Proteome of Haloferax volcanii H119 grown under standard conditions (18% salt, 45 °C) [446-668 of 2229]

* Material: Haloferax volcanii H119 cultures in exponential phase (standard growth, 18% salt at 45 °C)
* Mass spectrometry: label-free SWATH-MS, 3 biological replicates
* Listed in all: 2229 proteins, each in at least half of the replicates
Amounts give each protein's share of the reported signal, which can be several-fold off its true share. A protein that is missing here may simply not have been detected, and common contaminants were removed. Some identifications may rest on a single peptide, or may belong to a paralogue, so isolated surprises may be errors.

446. HVO_2333 (Aspartate kinase) — 0.053%
447. HVO_0083 (GlnK-type ammonia transport regulator) — 0.052%
448. trxA1 (thioredoxin) [HVO_0438] — 0.052%
449. rpa1 (replication protein A) [HVO_1338] — 0.052%
450. pchB (PhoU/TrkA-C domain protein) [HVO_0467] — 0.052%
451. acs4 (acyl-CoA synthetase) [HVO_1374] — 0.052%
452. pepF (oligoendopeptidase PepF) [HVO_1847] — 0.052%
453. ilvN (acetolactate synthase small subunit) [HVO_1507] — 0.052%
454. HVO_2753 (Zinc finger protein HVO_2753) [D4GWB3] — 0.052%
455. serA2 (probable D-2-hydroxyacid dehydrogenase) [HVO_2648] — 0.052%
456. HVO_1245 (probable disulfide bond formation protein) — 0.051%
457. topA (DNA topoisomerase 1) [HVO_0681] — 0.051%
458. sirR (SirR/DtxR family transcription regulator SirR) [HVO_0819] — 0.05%
459. oadhA1 (2-oxo-3-methylvalerate dehydrogenase E1 component alpha subunit) [HVO_2958] — 0.05%
460. HVO_2747 (putative tRNA-specific adenosine deaminase) — 0.05%
461. HVO_1799 (Digeranylgeranylglycerophospholipid reductase) [D4GSC3] — 0.05%
462. apbC1 (Fe-S cluster carrier protein ApbC) [HVO_2790] — 0.05%
463. agl12 (Low-salt glycan biosynthesis protein Agl12) [D4GU72] — 0.05%
464. HVO_B0287 (TRAM domain protein) — 0.05%
465. dhaK (dihydroxyacetone kinase subunit DhaK) [HVO_1546] — 0.05%
466. HVO_1240 (DUF7350 domain-containing protein) — 0.05%
467. HVO_1536 (phosphoglycolate phosphatase) — 0.05%
468. prsA (ribose-phosphate pyrophosphokinase) [HVO_0233] — 0.049%
469. HVO_3008 (UPF0148 family protein) — 0.049%
470. aglM (UDP-glucose 6-dehydrogenase AglM) [D4GYH5] — 0.049%
471. HVO_A0388 (Lrp/AsnC family transcription regulator) — 0.049%
472. hmgA (3-hydroxy-3-methylglutaryl-coenzyme A reductase) [Q59468] — 0.049%
473. phoU3 (PhoU domain protein) [HVO_2379] — 0.049%
474. HVO_0491 (FMN-binding domain protein) — 0.049%
475. HVO_0570 (histidine kinase) — 0.049%
476. pdaD (pyruvoyl-dependent arginine decarboxylase) [HVO_1958] — 0.049%
477. ilvB1 (acetolactate synthase large subunit) [HVO_1508] — 0.049%
478. HVO_B0375 (Spo0M family protein) — 0.049%
479. acs5 (acyl-CoA synthetase) [HVO_1585] — 0.049%
480. grx1 (glutaredoxin) [HVO_0337] — 0.048%
481. radB (DNA repair and recombination protein RadB) [HVO_2383] — 0.048%
482. HVO_2266 (Uncharacterized protein) — 0.048%
483. HVO_1093 (probable S-adenosylmethionine-dependent methyltransferase) — 0.048%
484. hisF (imidazoleglycerol-phosphate synthase subunit HisF) [HVO_1044] — 0.047%
485. nhaC5 (probable NhaC-type sodium/proton antiporter) [HVO_1605] — 0.047%
486. HVO_2421 (cro/C1 family transcription regulator) — 0.047%
487. cysS (cysteine--tRNA ligase) [HVO_1125] — 0.047%
488. rbcL (ribulose-bisphosphate carboxylase) [HVO_0970] — 0.047%
489. HVO_1690 (DHH/RecJ family phosphoesterase) — 0.047%
490. gdh (glucose 1-dehydrogenase) [HVO_1083] — 0.047%
491. HVO_A0503 (amidohydrolase domain protein) — 0.047%
492. HVO_A0161 (TetR family transcription regulator) — 0.047%
493. carB (carbamoyl-phosphate synthase (glutamine-hydrolyzing) large subunit) [HVO_2361] — 0.047%
494. HVO_2213 (Uncharacterized protein) — 0.047%
495. gpmI (phosphoglycerate mutase, 2,3-biphosphateglycerate-independent type) [HVO_2516] — 0.047%
496. HVO_1105 (MiaB-like tRNA modifying enzyme) — 0.047%
497. HVO_1568 (alpha/beta hydrolase fold protein) — 0.046%
498. hstA (archaeal histone) [HVO_0520] — 0.046%
499. pan2 (Proteasome-activating nucleotidase 2) [Q5UT56] — 0.046%
500. leuC (3-isopropylmalate dehydratase large subunit) [Q7ZAG7] — 0.046%
501. HVO_2677 (GNAT family acetyltransferase) — 0.046%
502. HVO_2883 (DUF814 domain protein) — 0.046%
503. HVO_2425 (GNAT family acetyltransferase) — 0.046%
504. HVO_1752 (Lrp/AsnC family transcription regulator) — 0.046%
505. HVO_2813 (RimK family protein) — 0.046%
506. trxB1 (thioredoxin-disulfide reductase) [HVO_1031] — 0.046%
507. HVO_1692 (probable iron-sulfur protein (4Fe-4S)) — 0.046%
508. pyrF (orotidine-5'-phosphate decarboxylase) [HVO_2577] — 0.046%
509. HVO_2796 (Uncharacterized protein) — 0.045%
510. guaD (probable nucleoside deaminase (cytosine/guanine deaminase)) [HVO_2483] — 0.045%
511. tfb6 (transcription initiation factor TFB) [HVO_0795] — 0.045%
512. serB (phosphoserine phosphatase) [HVO_2965] — 0.045%
513. tef1a2 (translation elongation factor aEF-1 alpha subunit) [HVO_2413] — 0.045%
514. coaE (probable dephospho-CoA kinase) [HVO_0128] — 0.045%
515. HVO_2852 (succinylglutamate desuccinylase/aspartoacylase family protein) — 0.045%
516. tfeA (transcription initiation factor TFE) [HVO_1174] — 0.045%
517. rmeM (type I restriction-modification system DNA-methyltransferase RmeM) [HVO_2270] — 0.044%
518. rpl24e (50S ribosomal protein L24e) [HVO_2739] — 0.044%
519. HVO_B0352 (cupin 2 barrel domain protein) — 0.044%
520. mscS1 (mechanosensitive channel protein MscS) [HVO_1165] — 0.044%
521. HVO_1381 (probable methyltransferase) — 0.044%
522. pepQ1 (probable Xaa-Pro dipeptidase) [HVO_0997] — 0.044%
523. HVO_A0496 (UspA domain protein) — 0.044%
524. HVO_0112 (tetratricopeptide repeat protein) — 0.044%
525. ribB (3,4-dihydroxy-2-butanone 4-phosphate synthase) [HVO_0327] — 0.044%
526. HVO_0975 (TIGR03663 family protein) — 0.044%
527. aroD (3-dehydroquinate dehydratase) [HVO_0602] — 0.044%
528. agl13 (Probable low-salt glycan biosynthesis epimerase Agl13) [D4GU69] — 0.044%
529. HVO_2432 (ABC-type transport system periplasmic substrate-binding protein (probable substrate glutamine/glutamate/polar amino acids)) — 0.044%
530. trm56 (tRNA (cytidine(56)-2'-O)-methyltransferase) [HVO_1173] — 0.043%
531. HVO_2071 (Secreted glycoprotein) — 0.043%
532. HVO_1760 (ABC-type transport system ATP-binding protein) — 0.043%
533. lig (DNA ligase) [D4GYZ4] — 0.043%
534. HVO_1704 (homolog to arabinopyranose mutase) — 0.043%
535. aroC (chorismate synthase) [HVO_1306] — 0.043%
536. iucA (siderophore biosynthesis protein IucA) [HVO_B0044] — 0.043%
537. rps19e (30S ribosomal protein S19e) [HVO_1858] — 0.043%
538. hutG (formimidoylglutamase) [HVO_A0561] — 0.043%
539. map (methionine aminopeptidase) [HVO_2600] — 0.043%
540. HVO_2130 (IclR family transcription regulator) — 0.043%
541. HVO_2423 (GNAT family acetyltransferase) — 0.043%
542. HVO_1918 (beta-lactamase domain protein) — 0.043%
543. HVO_2707 (GFO family oxidoreductase) — 0.042%
544. secG (protein translocase subunit SecG) [HVO_0437] — 0.042%
545. acd3 (acyl-CoA dehydrogenase) [HVO_1199] — 0.042%
546. pfdA (prefoldin alpha subunit) [HVO_0119] — 0.042%
547. udp1 (uridine phosphorylase) [HVO_1579] — 0.042%
548. cas7 (CRISPR-associated protein Cas7) [D4GQN6] — 0.041%
549. drg (GTP-binding protein Drg) [HVO_0911] — 0.041%
550. hsp20A (Hsp20-type molecular chaperone) [HVO_0450] — 0.041%
551. HVO_0004 (NamA family oxidoreductase) — 0.041%
552. ilvD (dihydroxy-acid dehydratase) [HVO_2646] — 0.041%
553. parA2 (ParA domain protein) [HVO_B0018] — 0.041%
554. pilA1 (pilin PilA) [HVO_0972] — 0.041%
555. HVO_A0547 (DUF1028 family protein) — 0.041%
556. HVO_1673 (Lipoprotein) — 0.041%
557. aglG (Glucosyl-dolichyl phosphate glucuronosyltransferase) [D4GYH3] — 0.041%
558. grx4 (glutaredoxin) [HVO_2396] — 0.041%
559. mmcA2 (methylmalonyl-CoA mutase subunit A) [HVO_1380] — 0.041%
560. trxB6 (oxidoreductase (homolog to thioredoxin-disulfide reductase)) [HVO_A0472] — 0.04%
561. HVO_1803 (AMMECR1 domain protein) — 0.04%
562. HVO_1745 (Uncharacterized protein) — 0.04%
563. HVO_1287 (PfpI family protease) — 0.04%
564. HVO_B0066 (Lrp/AsnC family transcription regulator) — 0.04%
565. HVO_B0114 (IclR family transcription regulator) — 0.04%
566. gldA (glycerol-1-phosphate dehydrogenase (NAD(P))) [HVO_0822] — 0.04%
567. dgoD2 (D-galactonate dehydratase) [HVO_A0267] — 0.04%
568. HVO_1625 (Uncharacterized protein) — 0.039%
569. npdG (F420H2:NADP oxidoreductase) [HVO_0433] — 0.039%
570. HVO_A0631 (DUF7964 domain-containing protein) — 0.039%
571. rpoP (DNA-directed RNA polymerase subunit P) [HVO_0653] — 0.039%
572. dapA (4-hydroxy-tetrahydrodipicolinate synthase) [HVO_1101] — 0.039%
573. udk (uridine kinase) [HVO_2797] — 0.038%
574. ham1 (non-canonical purine NTP pyrophosphatase) [HVO_1893] — 0.038%
575. HVO_1880 (Uncharacterized protein) — 0.038%
576. cre2 (creatininase) [HVO_1235] — 0.038%
577. citB2 (aconitate hydratase) [HVO_0541] — 0.038%
578. sga1 (glucoamylase) [HVO_1711] — 0.038%
579. petA (cytochrome bc1 complex Rieske iron-sulfur protein) [HVO_2620] — 0.038%
580. HVO_2932 (GTP-binding protein) — 0.038%
581. HVO_2861 (Transcriptional regulator) — 0.038%
582. HVO_1422 (XerC/D-like integrase) — 0.038%
583. aldH5 (aldehyde dehydrogenase) [HVO_B0069] — 0.038%
584. mvk (mevalonate kinase) [HVO_2761] — 0.038%
585. nop5 (rRNA/tRNA 2'-O-methyltransferase complex protein Nop5) [HVO_1670] — 0.037%
586. HVO_0069 (sulfatase) — 0.037%
587. HVO_1691 (PRC domain protein) — 0.037%
588. gpdA1 (Anaerobic glycerol-3-phosphate dehydrogenase subunit A1) [D4GYI2] — 0.037%
589. ferA2 (ferredoxin (2Fe-2S)) [HVO_1482] — 0.037%
590. moeA1 (molybdopterin molybdenumtransferase) [HVO_2304] — 0.037%
591. HVO_1925 (probable GTP-binding protein) — 0.037%
592. mer (probable 5,10-methylenetetrahydrofolate reductase) [HVO_1937] — 0.037%
593. ahbB (siroheme decarboxylase AhbB) [HVO_2313] — 0.037%
594. hisA (1-(5-phosphoribosyl)-5-[(5-phosphoribosylamino)methylideneamino] imidazole-4-carboxamide isomerase) [HVO_2988] — 0.037%
595. pheS (phenylalanine--tRNA ligase alpha subunit) [HVO_2948] — 0.037%
596. HVO_2256 (DUF262 family protein) — 0.037%
597. menD (2-succinyl-5-enolpyruvyl-6-hydroxy-3-cyclohexene-1-carboxylate synthase) [HVO_1469] — 0.037%
598. fen1 (flap endonuclease Fen1) [HVO_2873] — 0.037%
599. HVO_0826 (peptidase M42 family protein) — 0.036%
600. HVO_A0350 (Uncharacterized protein) — 0.036%
601. ilvC (ketol-acid reductoisomerase) [HVO_1506] — 0.036%
602. HVO_A0012 (Uncharacterized protein) — 0.036%
603. HVO_1726 (HTH domain protein) — 0.036%
604. HVO_A0498 (Uncharacterized protein) — 0.036%
605. purO (inosine-5'-monophosphate cyclohydrolase, archaeal-type) [HVO_0011] — 0.036%
606. HVO_1611 (Uncharacterized protein) — 0.036%
607. HVO_1388 (Uncharacterized protein) — 0.036%
608. dhs2 (deoxyhypusine synthase) [HVO_B0182] — 0.036%
609. HVO_1553 (DUF4147 domain protein) — 0.036%
610. folP2 (dihydropteroate synthase) [HVO_2908] — 0.036%
611. HVO_1006 (ABC-type transport system ATP-binding protein) — 0.036%
612. qor2 (NADPH:quinone reductase) [HVO_1047] — 0.036%
613. cysK2 (cysteine synthase) [HVO_1654] — 0.035%
614. HVO_0738 (Uncharacterized protein) — 0.035%
615. HVO_1857 (probable DNA-binding protein) — 0.035%
616. HVO_2858 (Lrp/AsnC family transcription regulator) — 0.035%
617. HVO_0966 (Ribose 1,5-bisphosphate isomerase) [D4GV73] — 0.035%
618. metE2 (5-methyltetrahydropteroyltriglutamate--homocysteine S-methyltransferase (methionine synthase II)) [HVO_2743] — 0.035%
619. pcrB1 ((S)-3-O-geranylgeranylglyceryl phosphate synthase 1) [HVO_0680] — 0.035%
620. lysC (aspartate kinase) [HVO_0008] — 0.035%
621. rpc34 (probable transcription factor (homolog to RNA polymerase III subunit RPC34)) [HVO_1090] — 0.035%
622. sufS2 (probable cysteine desulfurase) [HVO_A0635] — 0.035%
623. HVO_2153 (probable copper-containing oxidoreductase) — 0.035%
624. rlmE (23S rRNA (uridine-2'-O-) methyltransferase) [HVO_0180] — 0.035%
625. purB (adenylosuccinate lyase) [HVO_1084] — 0.034%
626. menG (probable demethylmenaquinone methyltransferase) [HVO_0309] — 0.034%
627. grpE (DnaJ/DnaK ATPase stimulator GrpE) [HVO_1592] — 0.034%
628. fba (Fructose-bisphosphate aldolase class 2) [D4GYE0] — 0.034%
629. HVO_A0523 (UPF0219 family protein) — 0.034%
630. aldH1 (aldehyde dehydrogenase) [HVO_B0371] — 0.034%
631. HVO_1129 (Uncharacterized protein) — 0.034%
632. HVO_2718 (cro/C1 family transcription regulator) — 0.034%
633. acs1 (acyl-CoA synthetase) [HVO_0894] — 0.034%
634. HVO_2187 (TIGR01210 family protein) — 0.034%
635. moxR1 (AAA-type ATPase (MoxR subfamily)) [HVO_0639] — 0.034%
636. HVO_B0268 (monooxygenase (homolog to alkanesulfonate monooxygenase)) — 0.034%
637. cna (tRNA/rRNA cytosine-C5-methylase) [HVO_1594] — 0.034%
638. trmB1 (TrmB family transcription regulator) [HVO_A0150] — 0.034%
639. HVO_0863 (SirR/DtxR family transcription regulator) — 0.034%
640. HVO_2322 (YfiH family protein) — 0.034%
641. aor4 (aldehyde ferredoxin oxidoreductase) [HVO_2183] — 0.034%
642. nuoM (NADH dehydrogenase-like complex subunit M) [HVO_0987] — 0.034%
643. atpF (A-type ATP synthase subunit F) [Q48331] — 0.033%
644. HVO_2663 (probable oxidoreductase (aldo-keto reductase family protein)) — 0.033%
645. HVO_A0288 (probable oxidoreductase (short-chain dehydrogenase family)) — 0.033%
646. HVO_A0049 (DUF21/CBS domain protein) — 0.033%
647. qor4 (NADPH:quinone reductase) [HVO_2095] — 0.033%
648. suhB3 (probable inositol-1(or 4)-monophosphatase / fructose-1,6-bisphosphatase, archaeal-type) [HVO_B0253] — 0.033%
649. nucS (endonuclease NucS) [HVO_0486] — 0.033%
650. HVO_2040 (GalE family epimerase/dehydratase) — 0.033%
651. act2 (acyl-CoA thioester hydrolase) [HVO_1550] — 0.033%
652. HVO_2650 (FAD-dependent oxidoreductase (homolog to geranylgeranyl reductase)) — 0.033%
653. smc (chromosome segregation protein Smc) [HVO_0689] — 0.033%
654. HVO_1131 (UPF0434 family protein) — 0.033%
655. HVO_2350 (YyaL family protein) — 0.033%
656. sir2 (Sir2-type NAD-dependent protein deacetylase) [HVO_2194] — 0.033%
657. HVO_2635 (Alpha/beta hydrolase fold protein) — 0.032%
658. purD (phosphoribosylamine--glycine ligase) [HVO_1657] — 0.032%
659. HVO_0190 (TIGR00268 family protein) — 0.032%
660. cynT (carbonic anhydrase) [HVO_0952] — 0.032%
661. dppDF2 (ABC-type transport system ATP-binding protein (probable substrate dipeptide/oligopeptide)) [HVO_0627] — 0.032%
662. HVO_1593 (PAC2 family protein) — 0.032%
663. acaB1 (acetyl-CoA C-acetyltransferase) [HVO_0835] — 0.031%
664. HVO_0127 (UPF0201 family protein) — 0.031%
665. HVO_2622 (probable oxidoreductase (aldo-keto reductase family protein)) — 0.031%
666. trpG (Anthranilate synthase component 2) [P33974] — 0.031%
667. HVO_1608 (GTP-binding protein) — 0.031%
668. HVO_0469 (AstE family protein) — 0.031%